Title: Cricetulus griseus I79_007198 (Thyroid hormone receptor-associated protein 3) [G3H9W7]

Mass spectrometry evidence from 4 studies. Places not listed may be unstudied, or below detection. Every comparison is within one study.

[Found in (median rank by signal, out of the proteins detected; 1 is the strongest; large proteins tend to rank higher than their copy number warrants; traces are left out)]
CHO-K1 cells [rank 1600 of 4400 (3 studies, 1500 to 3000)]
CHO-K1GS cells [rank 2100 of 4700 (1 study)]

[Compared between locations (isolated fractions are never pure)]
small extracellular vesicles vs microvesicles, late death phase [Cricetulus griseus CHO-K1 cells]: quantified only in MV late death (n=2)
small extracellular vesicles vs soluble host cell protein, late death phase [Cricetulus griseus CHO-K1 cells]: quantified only in HCP late death (n=2)